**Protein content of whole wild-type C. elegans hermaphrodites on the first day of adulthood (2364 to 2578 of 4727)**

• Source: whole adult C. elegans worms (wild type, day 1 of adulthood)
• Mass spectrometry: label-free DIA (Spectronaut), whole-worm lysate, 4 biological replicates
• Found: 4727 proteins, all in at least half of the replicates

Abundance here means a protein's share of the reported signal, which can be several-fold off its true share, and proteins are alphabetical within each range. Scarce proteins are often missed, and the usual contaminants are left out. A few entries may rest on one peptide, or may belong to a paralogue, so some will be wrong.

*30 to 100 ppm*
gene name	name
aakg-2	AMP-Activated protein Kinase Gamma subunit
abtm-1	ABC Transporter, Mitochondrial
acin-1	ACINus (Mammalian Apoptotic Chromatin condensation Inducer in the Nucleus) homolog
acl-14	ACyLtransferase-like
acox-1.2	Acyl-coenzyme A oxidase acox-1.2
adbp-1	Adr-2-binding protein 1
agl-1	AGL (Amylo-1,6-GLucosidase, 4-alpha-glucanotransferase) glycogen debranching enzyme
ain-2	ALG-1 INteracting protein
alh-5	Aldehyde dehydrogenase
ama-1	DNA-directed RNA polymerase II subunit RPB1
ant-1.4	Adenine Nucleotide Translocator
aps-2	AdaPtin, Small chain (Clathrin associated complex)
aqp-4	AQuaPorin or aquaglyceroporin related
arf-6	ADP-Ribosylation Factor related
arl-1	ADP-ribosylation factor-like protein 1
atg-18	Autophagy-related protein 18
B0024.11	Putative pseudouridine synthase B0024.11
B0035.1	BED-type domain-containing protein
B0035.13	Fungal lipase-type domain-containing protein
B0041.8	Plus3 domain-containing protein
B0207.6	GPN-loop GTPase 2
bbln-1	Bublin coiled-coil protein
bca-1	Beta carbonic anhydrase 1
C01B10.8	Methyltransferase domain-containing protein
C06H5.6	Major facilitator superfamily (MFS) profile domain-containing protein
C07H6.2	E3 ubiquitin-protein ligase PPP1R11
C16C10.8	Uncharacterized protein C16C10.8
C17C3.1	Palmitoyl-CoA hydrolase
C18D11.1	Uncharacterized protein
C26C6.9	GOLD domain-containing protein
C30G12.2	DeHydrogenases, Short chain
C39H7.4	MARVEL domain-containing protein
C47B2.2	Phosphoribosyltransferase domain-containing protein
C55A6.12	THAP4-like heme-binding beta-barrel domain-containing protein
cdc-5l	Cell Division Cycle related
cdkr-3	CDK5RAP3 protein homolog
CELE_E04F6.4	PLD phosphodiesterase domain-containing protein
CELE_F11A10.7	RRM domain-containing protein
CELE_F13E6.5	Phosphatidic acid phosphatase type 2/haloperoxidase domain-containing protein
CELE_F13H10.8	Small subunit of serine palmitoyltransferase
CELE_F20D12.2	PCI domain-containing protein
CELE_F33H2.6	Regulator of microtubule dynamics protein 1
CELE_F35E12.10	CUB-like domain-containing protein
CELE_F40A3.2	EGF-like domain-containing protein
CELE_F42G10.1	Peptidase_M13 domain-containing protein
CELE_F45H11.5	CHCH domain-containing protein
CELE_F48G7.5	ShKT domain-containing protein
CELE_F49E2.2	SH3 domain-containing protein
CELE_F53C3.13	Phosphatidic acid phosphatase type 2/haloperoxidase domain-containing protein
CELE_F54D11.4	Uncharacterized protein
CELE_F55F3.2	Carboxylic ester hydrolase
CELE_F57B10.5	GOLD domain-containing protein
CELE_K03B8.6	Uncharacterized protein
CELE_K04C2.2	DNA polymerase V
CELE_T04G9.4	L-aminoadipate-semialdehyde dehydrogenase-phosphopantetheinyl transferase
CELE_T12B3.3	GP-PDE domain-containing protein
CELE_T21B10.3	THO complex subunit 2
CELE_T24H7.2	Hypoxia up-regulated protein 1
CELE_T24H7.3	GSKIP domain-containing protein
CELE_T25G3.3	60S ribosomal export protein NMD3
CELE_Y106G6H.8	Transmembrane protein 256 homolog
CELE_Y18D10A.16	Cytochrome c oxidase assembly factor 5
CELE_Y38E10A.22	Armadillo-type protein
CELE_Y39A1A.3	Sjogren's syndrome/scleroderma autoantigen 1 (Autoantigen p27)
CELE_Y41E3.7	Golgi resident protein GCP60
CELE_Y43C5A.2	Fibrinogen C-terminal domain-containing protein
CELE_Y46E12BL.2	Ribosomal RNA-processing protein 12-like conserved domain-containing protein
CELE_Y48A5A.3	Ubiquinol-cytochrome-c reductase complex assembly factor 2
CELE_Y49F6B.2	Fcf2 pre-rRNA processing C-terminal domain-containing protein
CELE_Y55F3AM.3	RRM domain-containing protein
CELE_Y58A7A.1	Copper transport protein
CELE_Y71H2AM.1	Probable tRNA N6-adenosine threonylcarbamoyltransferase
CELE_Y87G2A.19	LITAF domain-containing protein
CELE_Y92H12BR.2	Chromatin target of PRMT1 protein C-terminal domain-containing protein
CELE_ZK1127.6	Uncharacterized protein
CELE_ZK813.2	Neuropeptide-Like Protein
CELE_ZK84.1	Flocculation protein FLO11
CELE_ZK909.3	Guanosine-3',5'-bis(diphosphate) 3'-pyrophosphohydrolase MESH1
cfim-1	Cleavage Factor IM (CFIm) homolog
chp-1	Cysteine and histidine-rich domain-containing protein 1
cka-1	Choline Kinase A
clec-41	C-type LECtin
clec-91	C-type lectin domain-containing protein 91
clk-1	NADPH-dependent 3-demethoxyubiquinone 3-hydroxylase, mitochondrial
col-8	Cuticle collagen 8
coq-3	Ubiquinone biosynthesis O-methyltransferase, mitochondrial
coq-8	Atypical kinase coq-8, mitochondrial
cpna-1	Copine family protein 1
ctg-2	CRAL/TRIO and GOLD domain containing
ctns-1	Cystinosin homolog
cwc-15	Spliceosome-associated protein CWC15 homolog
czw-1	Centromere/kinetochore protein zw10 homolog
dbn-1	DreBriN 1/DreBriN-like (Where Drebrin is from Developmentally REgulated BRaIN protein) family homolog
dcp-66	Transcription factor dcp-66
ddx-23	DEAD boX helicase homolog
der-2	Derlin-2
dpy-31	Zinc metalloproteinase dpy-31
drp-1	Dynamin-1-like protein drp-1
eas-1	Probable Golgi transport protein 1
eat-3	Dynamin-like GTPase OPA1, mitochondrial
ebp-2	Microtubule End Binding Protein
eif-2bepsilon	Eukaryotic Initiation Factor
emc-1	EMC Endoplasmic Membrane protein Complex (Yeast EMC) homolog
ensa-1	ENdoSulfine Alpha
eppl-1	Ethanolamine-phosphate phospho-lyase homolog 1
erh-2	Enhancer of rudimentary homolog 2
F36G3.2	Uncharacterized protein F36G3.2
F40F8.1	UMP-CMP kinase 2
F42H10.3	LIM and SH3 domain protein F42H10.3
fncm-1	FANCM (Fanconi anemia complex component M) homolog
frh-1	Frataxin, mitochondrial
fzo-1	Transmembrane GTPase fzo-1
gck-3	Germinal center kinase 3
gkow-1	G-patch domain and KOW motifs-containing protein homolog 1
gldi-11	SURF6 homolog gldi-11
glod-4	Glyoxalase 1
gna-1	Glucosamine 6-phosphate N-acetyltransferase
gyg-2	GlYcoGenin like
hcf-1	Host cell factor homolog hcf-1
hda-1	Histone deacetylase 1
hecd-1	E3 ubiquitin-protein ligase hecd-1
hgrs-1	Hepatocyte Growth factor-Regulated TK Substrate (HRS) family
him-3	High Incidence of Males (Increased X chromosome loss)
hrpf-2	HnRNP F homolog
ife-4	Eukaryotic translation initiation factor 4E-4
ifo-1	Intermediate Filament Organize
inx-15	Innexin
inx-8	Innexin-8
itx-1	InTestinal NeureXin-like
K11H12.1	Putative bolA-like protein K11H12.1
K12H4.3	Ribosome biogenesis protein BRX1 homolog
kgb-1	GLH-binding kinase 1
kmo-1	Kynurenine 3-monooxygenase
lim-9	LIM domain family
lin-23	F-box/WD repeat-containing protein lin-23
lmtr-2	Ragulator complex protein LAMTOR2 homolog
lntl-1	LIN-24 (Twenty-four) Like
lpd-6	LiPid Depleted
lys-7	Lysozyme-like protein 7
mec-5	MEC-5
mec-7	Tubulin beta-1 chain
mma-1	Leucine-rich PPR motif-containing protein, mitochondrial
mrpl-17	Mitochondrial Ribosomal Protein, Large
mrpl-20	Mitochondrial Ribosomal Protein, Large
mrpl-35	Large ribosomal subunit protein bL35m
mrpl-55	Mitochondrial Ribosomal Protein, Large
mrps-15	Small ribosomal subunit protein uS15m
msra-1	Methionine Sulfoxide Reductase A
mtr-4	mRNA transport homolog 4
mxt-1	Eukaryotic translation initiation factor 4E-binding protein Mextli homolog
myo-6	MYOsin heavy chain structural genes
nbet-1	BET1 homolog
ncbp-1	Nuclear cap-binding protein subunit 1
nfx-1	Transcriptional repressor NF-X1 homolog
noah-1	NOmpA Homolog (Drosophila nompA: no mechanoreceptor potential A)
npp-1	Nuclear Pore complex Protein
npp-13	Nuclear pore protein
npp-8	Nuclear Pore complex Protein
nrf-6	Nose resistant to fluoxetine protein 6
numr-2	NUclear localized Metal Responsive
pals-37	Protein containing ALS2cr12 (ALS2CR12) domain
pcp-1	Putative serine protease pcp-1
pcp-2	Prolyl Carboxy Peptidase like
pdcd-2	PDCD (Mammalian ProgrammeD Cell Death protein) homolog
pes-8	Patterned Expression Site
pgp-2	P-GlycoProtein related
plk-1	Serine/threonine-protein kinase plk-1
plrg-1	PLeiotropic ReGulator (Vertebrate) homolog
pnc-1	Pyrazinamidase and NiCotinamidase
pnk-1	PaNtothenate Kinase
pus-1	tRNA pseudouridine synthase
rad-8	Reticulon-4-interacting protein 1, mitochondrial
ran-2	Ran GTPase-activating protein 2
ran-5	Associated with RAN (Nuclear import/export) function
ras-2	GTP binding protein
rfc-3	RFC (DNA replication factor) family
rnp-6	Poly(U)-binding-splicing factor rnp-6
rpb-10	DNA-directed RNA polymerases I, II, and III subunit RPABC5
rrp-1	Ribosomal RNA processing protein 1 homolog
rrp-8	Ribosomal RNA-processing protein 8
rsp-4	Probable splicing factor, arginine/serine-rich 4
sars-2	Seryl Amino-acyl tRNA Synthetase
sart-3	Spliceosome associated factor 3, U4/U6 recycling protein
sec-22	Yeast SEC homolog
sid-3	Tyrosine-protein kinase sid-3
sinh-1	Stress-activated map kinase-interacting protein 1 homolog
snx-1	Sorting NeXin
snx-6	Sorting NeXin
sod-4	Extracellular superoxide dismutase [Cu-Zn]
spd-5	Spindle-defective protein 5
spt-5	Transcription elongation factor SPT5
srrt-1	Serrate RNA effector molecule homolog
T01D1.4	Probable inactive acireductone dioxygenase 1
tag-151	Pre-rRNA-processing protein TSR1 homolog
tag-72	mRNA cap guanine-N(7) methyltransferase
teg-4	Tumorous Enhancer of Glp-1(Gf)
test-1	Vertebrate proteoglycan TESTican homolog
tps-1	Alpha,alpha-trehalose-phosphate synthase [UDP-forming] 1
tpxl-1	TPX2 (Targeting Protein for Xenopus Klp2)-Like
tsg-101	Tumor Susceptibility Gene homolog
ttr-31	TransThyretin-Related family domain
ubc-15	UBiquitin Conjugating enzyme
ufc-1	Ubiquitin-fold modifier-conjugating enzyme 1
ufl-1	E3 UFM1-protein ligase 1 homolog
ugt-16	UDP-glucuronosyltransferase
ugt-26	UDP-glucuronosyltransferase
ula-1	NEDD8-activating enzyme E1 regulatory subunit
unc-23	BAG domain-containing protein
unc-96	CRE-UNC-96 protein
vps-26	Vacuolar protein sorting-associated protein 26
wdr-12	Ribosome biogenesis protein WDR12 homolog
Y48A5A.1	Protein SHQ1 homolog
Y52B11A.8	Phospholipase A2-like protein Y52B11A.8
Y71F9B.2	Phosphatidate cytidylyltransferase, mitochondrial
zmp-4	Zinc MetalloProtease